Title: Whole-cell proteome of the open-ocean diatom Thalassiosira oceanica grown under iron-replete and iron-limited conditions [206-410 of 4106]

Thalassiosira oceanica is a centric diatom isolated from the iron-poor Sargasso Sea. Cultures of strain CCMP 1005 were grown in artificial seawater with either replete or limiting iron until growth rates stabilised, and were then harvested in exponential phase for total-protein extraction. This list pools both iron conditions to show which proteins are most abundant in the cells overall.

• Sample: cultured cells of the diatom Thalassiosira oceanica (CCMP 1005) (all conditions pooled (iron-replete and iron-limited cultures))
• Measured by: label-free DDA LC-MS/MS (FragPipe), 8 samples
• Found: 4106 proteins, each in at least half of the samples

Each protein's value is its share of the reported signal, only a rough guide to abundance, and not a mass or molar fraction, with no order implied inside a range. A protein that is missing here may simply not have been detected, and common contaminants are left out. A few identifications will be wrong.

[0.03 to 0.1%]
Gene	Description
chlI	Mg-protoporphyrin IX chelatase
clpC	Chaperonin ClpC
psaB	Photosystem I P700 chlorophyll a apoprotein A2
psaL	Photosystem I reaction center subunit XI
psbH	Photosystem II reaction center protein H
rpl13	50S ribosomal protein L13, chloroplastic
rpl2	50S ribosomal protein L2, chloroplastic
rpl23	50S ribosomal protein L23, chloroplastic
rpl3	50S ribosomal protein L3, chloroplastic
rpl4	50S ribosomal protein L4, chloroplastic
rps2	30S ribosomal protein S2, chloroplastic
rps7	30S ribosomal protein S7, chloroplastic
THAOC_00240	Formate/nitrite transporter
THAOC_00549	BAG domain-containing protein
THAOC_01055	Major facilitator superfamily (MFS) profile domain-containing protein
THAOC_01056	MFS domain-containing protein
THAOC_01111	CRAL-TRIO domain-containing protein
THAOC_01576	Phytocyanin domain-containing protein
THAOC_01961	60S ribosomal protein L13
THAOC_02035	Uncharacterized protein
THAOC_02158	Proteasome subunit beta
THAOC_02292	Plastid lipid-associated protein/fibrillin conserved domain-containing protein
THAOC_02293	Chitin-binding type-1 domain-containing protein
THAOC_02438	Triosephosphate isomerase
THAOC_02542	CRAL-TRIO domain-containing protein
THAOC_02543	V-SNARE coiled-coil homology domain-containing protein
THAOC_02783	Ras-related protein Rab-12
THAOC_02899	40S ribosomal protein S14
THAOC_03020	PH domain-containing protein
THAOC_03046	PSI subunit V
THAOC_03085	Acetyl-CoA carboxylase
THAOC_03090	Uncharacterized protein
THAOC_03118	RRM domain-containing protein
THAOC_03385	Bromo domain-containing protein
THAOC_03405	Malate dehydrogenase
THAOC_03492	Uncharacterized protein
THAOC_03499	Dihydrolipoamide acetyltransferase component of pyruvate dehydrogenase complex
THAOC_03512	Protein kinase domain-containing protein
THAOC_03537	Proliferating cell nuclear antigen
THAOC_03598	60S acidic ribosomal protein P2
THAOC_03764	Uncharacterized protein
THAOC_03916	Uncharacterized protein
THAOC_03961	Guanylate cyclase domain-containing protein
THAOC_04063	Ribosomal_L22e domain-containing protein
THAOC_04242	Folate_rec domain-containing protein
THAOC_04250	Uncharacterized protein
THAOC_04490	inorganic diphosphatase
THAOC_04574	PPIase cyclophilin-type domain-containing protein
THAOC_04601	GDP-mannose 4,6-dehydratase
THAOC_04721	Bifunctional dihydrofolate reductase-thymidylate synthase
THAOC_04947	40S ribosomal protein S8
THAOC_05198	Ribose-phosphate pyrophosphokinase N-terminal domain-containing protein
THAOC_05213	Thioredoxin domain-containing protein
THAOC_05399	Band 7 domain-containing protein
THAOC_05625	Uncharacterized protein
THAOC_05708	Uncharacterized protein
THAOC_06262	Uncharacterized protein
THAOC_06697	S4 RNA-binding domain-containing protein
THAOC_07127	SAP domain-containing protein
THAOC_07247	Ammonium transporter AmtB-like domain-containing protein
THAOC_07268	Trypanothione reductase
THAOC_07890	Uncharacterized protein
THAOC_08068	Ricin B-type lectin domain-containing protein
THAOC_08069	Ribosomal protein L5 eukaryotic C-terminal domain-containing protein
THAOC_08295	MPN domain-containing protein
THAOC_08406	Uncharacterized protein
THAOC_08409	GFO_IDH_MocA_C domain-containing protein
THAOC_08410	Gfo/Idh/MocA-like oxidoreductase N-terminal domain-containing protein
THAOC_08484	CSD domain-containing protein
THAOC_08655	Enoyl-[acyl-carrier-protein] reductase (NADH)
THAOC_08963	Phosphoglycerate mutase
THAOC_09161	Translocation protein SEC62
THAOC_09231	Photosynthesis system II assembly factor Ycf48/Hcf136-like domain-containing protein
THAOC_09577	GRIP domain-containing protein
THAOC_09733	50S ribosomal protein L5, chloroplastic
THAOC_09841	Ras-related protein Rab-11A
THAOC_10009	2-dehydro-3-deoxy-phosphogluconate aldolase
THAOC_10053	High light inducible protein
THAOC_10148	L-ascorbate oxidase
THAOC_10190	Complex I-ESSS
THAOC_10246	Uncharacterized protein
THAOC_10451	Cytochrome b5 heme-binding domain-containing protein
THAOC_10540	RxLR effector protein
THAOC_10917	14-3-3 domain-containing protein
THAOC_10960	Skp1 domain-containing protein
THAOC_11178	Uncharacterized protein
THAOC_11351	Uncharacterized protein
THAOC_11634	RxLR effector protein
THAOC_11667	Rubredoxin-like domain-containing protein
THAOC_11699	NAD(P)-binding domain-containing protein
THAOC_11791	BAR domain-containing protein
THAOC_12131	Peroxisomal membrane protein
THAOC_12465	Uncharacterized protein
THAOC_12840	Uroporphyrinogen decarboxylase
THAOC_13032	Uncharacterized protein
THAOC_13048	Chlorophyll a-b binding protein, chloroplastic
THAOC_13316	S1 motif domain-containing protein
THAOC_13513	Uncharacterized protein
THAOC_13750	Ribosomal protein L23/L25 N-terminal domain-containing protein
THAOC_14563	Prohibitin
THAOC_15044	Berberine/berberine-like domain-containing protein
THAOC_15047	S-adenosyl-L-homocysteine hydrolase NAD binding domain-containing protein
THAOC_15065	Uncharacterized protein
THAOC_15265	Band 7 domain-containing protein
THAOC_15539	Methyltransferase type 11 domain-containing protein
THAOC_15587	Uncharacterized protein
THAOC_16211	60S ribosomal protein L27
THAOC_16263	EF-hand domain-containing protein
THAOC_16316	60S ribosomal protein L6
THAOC_16407	GFO_IDH_MocA domain-containing protein
THAOC_16563	6-phosphogluconate dehydrogenase, decarboxylating
THAOC_16827	Aminotransferase class I/classII domain-containing protein
THAOC_17008	Uncharacterized protein
THAOC_17107	EF-hand domain-containing protein
THAOC_17167	Calreticulin
THAOC_17255	Carboxypeptidase
THAOC_17781	Large ribosomal subunit protein eL24-related N-terminal domain-containing protein
THAOC_18027	Uncharacterized protein
THAOC_18089	Receptor expression-enhancing protein
THAOC_18146	Pept_C1 domain-containing protein
THAOC_18157	P-type H(+)-exporting transporter
THAOC_18233	30S ribosomal protein S9, chloroplastic
THAOC_18484	40S ribosomal protein S7
THAOC_18695	Uncharacterized protein
THAOC_18741	Proteasome subunit beta
THAOC_18837	Uncharacterized protein
THAOC_18896	Adenylate kinase active site lid domain-containing protein
THAOC_19257	FAD linked oxidase N-terminal domain-containing protein
THAOC_19551	TOG domain-containing protein
THAOC_19654	AMP-binding domain-containing protein
THAOC_19689	40S ribosomal protein S3a
THAOC_19761	Uncharacterized protein
THAOC_20645	Uncharacterized protein
THAOC_20656	Ras-related protein Rab-1
THAOC_20848	FAS1 domain-containing protein
THAOC_21096	Triosephosphate isomerase
THAOC_21343	V-type proton ATPase subunit a
THAOC_21344	V-type proton ATPase subunit a
THAOC_21628	SOUL heme-binding protein
THAOC_21729	EF-hand domain-containing protein
THAOC_21891	S5 DRBM domain-containing protein
THAOC_23816	PDZ domain-containing protein
THAOC_23991	40S ribosomal protein S19
THAOC_24273	Uncharacterized protein
THAOC_24857	FAS1 domain-containing protein
THAOC_24891	glutamine--fructose-6-phosphate transaminase (isomerizing)
THAOC_24912	J domain-containing protein
THAOC_26649	Ribosomal L28e/Mak16 domain-containing protein
THAOC_26871	geranylgeranyl diphosphate reductase
THAOC_27014	H(+)-transporting two-sector ATPase
THAOC_27515	Uncharacterized protein
THAOC_27931	peptidylprolyl isomerase
THAOC_27959	ABC transporter domain-containing protein
THAOC_28553	Calcium/calmodulin-dependent protein kinase II association-domain domain-containing protein
THAOC_29487	Skp1_POZ domain-containing protein
THAOC_29696	Plant heme peroxidase family profile domain-containing protein
THAOC_30767	RRM domain-containing protein
THAOC_30819	Uncharacterized protein
THAOC_30893	Elongation factor Ts, mitochondrial
THAOC_30928	60 kDa chaperonin
THAOC_31030	ANK_REP_REGION domain-containing protein
THAOC_31049	10 kDa heat shock protein, mitochondrial
THAOC_31113	Peptidase M24 domain-containing protein
THAOC_31221	Delta-aminolevulinic acid dehydratase
THAOC_31254	peptidylprolyl isomerase
THAOC_31425	Thioredoxin domain-containing protein
THAOC_31530	50S ribosomal protein L22
THAOC_31829	Gfo/Idh/MocA-like oxidoreductase N-terminal domain-containing protein
THAOC_32006	Triosephosphate isomerase
THAOC_32009	HET domain-containing protein
THAOC_32497	Chlorophyll a-b binding protein, chloroplastic
THAOC_32534	60S ribosomal protein L13a
THAOC_32593	Clathrin heavy chain
THAOC_32702	Uncharacterized protein
THAOC_32932	Fucoxanthin chlorophyll a/c protein
THAOC_33085	Ribosomal protein S7 domain-containing protein
THAOC_33280	Fucoxanthin chlorophyll a/c protein
THAOC_33332	peptidylprolyl isomerase
THAOC_33470	Ribosomal protein L15
THAOC_33504	ANK_REP_REGION domain-containing protein
THAOC_33747	Uncharacterized protein
THAOC_34117	SUEL-type lectin domain-containing protein
THAOC_34210	Ribosomal_L30 domain-containing protein
THAOC_34347	Uncharacterized protein
THAOC_34614	Coatomer subunit epsilon
THAOC_34623	Ribosomal protein L10e/L16 domain-containing protein
THAOC_34681	60S ribosomal protein L7a
THAOC_34740	Transketolase-like pyrimidine-binding domain-containing protein
THAOC_34770	Uncharacterized protein
THAOC_34937	Pyruvate kinase
THAOC_34986	Delta carbonic anhydrase
THAOC_35089	ADP-ribosylation factor 1
THAOC_35126	LRRNT_2 domain-containing protein
THAOC_35147	peptide-methionine (S)-S-oxide reductase
THAOC_35575	KH type-2 domain-containing protein
THAOC_35840	Sterol regulatory element-binding protein
THAOC_36090	AMP-dependent synthetase/ligase domain-containing protein
THAOC_36290	Transmembrane 9 superfamily member
THAOC_36301	hydroxymethylbilane synthase
THAOC_36523	Eukaryotic translation initiation factor 5A
THAOC_36703	Uncharacterized protein
THAOC_36769	Uncharacterized protein
THAOC_37008	H15 domain-containing protein
THAOC_37075	J domain-containing protein
THAOC_37793	PA domain-containing protein